**Putative histone H2B type 2-D (H2BC19P), Homo sapiens**

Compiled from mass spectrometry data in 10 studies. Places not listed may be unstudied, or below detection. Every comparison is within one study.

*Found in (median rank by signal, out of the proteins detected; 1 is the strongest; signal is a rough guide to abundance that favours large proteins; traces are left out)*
- MAST109 cells: #1 of 8700 (1 study)
- Mast97 cells: #3 of 8700 (1 study)
- KCNR cells: #3 of 8700 (1 study)
- adrenal gland: #86 of 3600 (1 study)
- ovary: #74 of 2300 (1 study)
- colon cancer cells: #170 of 6100 (1 study)
- tonsil: #260 of 2200 (1 study)
- thyroid: #280 of 2000 (2 studies, 40 to 520)
- endometrium: #440 of 4000 (1 study)
- placenta: #360 of 2500 (1 study)
- anus: #390 of 2600 (1 study)
- medulla oblongata: #450 of 2900 (1 study)
- appendix: #380 of 2000 (1 study)
- C-33 A cells: #370 of 1400 (1 study)
- spleen: #580 of 3200 (1 study)
- occipital cortex: #660 of 3800 (1 study)
- parietal cortex: #840 of 3700 (1 study)
- seminal vesicle: #650 of 1800 (1 study)
- prostate: #890 of 2500 (1 study)
- SiHa cells: #780 of 1400 (1 study)
- temporal lobe: #1300 of 3800 (1 study)
- BeWo b30 cells: #1500 of 3400 (1 study)
- SeAx cells: #2200 of 3500 (1 study)

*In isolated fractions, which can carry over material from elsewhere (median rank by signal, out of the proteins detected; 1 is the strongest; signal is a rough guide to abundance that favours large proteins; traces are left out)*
- HCT116 cells, extracellular vesicles: #21 of 630 (1 study)
- NCCIT cells, membranes: #88 of 3400 (1 study)